## Fjoh_2733 – Outer membrane efflux protein in Flavobacterium johnsoniae

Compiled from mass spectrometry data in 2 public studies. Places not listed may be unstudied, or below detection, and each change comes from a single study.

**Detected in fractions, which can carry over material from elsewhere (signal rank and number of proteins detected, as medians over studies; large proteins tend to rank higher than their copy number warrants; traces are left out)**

- cultured cells, outer membrane: rank 110 of 1800 (1 study)
- cultured cells, membranes: rank 460 of 1600 (1 study)

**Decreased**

- membranes of Flavobacterium johnsoniae UW101 bamA depletion strain grown in CYE medium; BamA depletion (aTC removed 6 h) vs BamA induced (with aTC): 2× (n=3)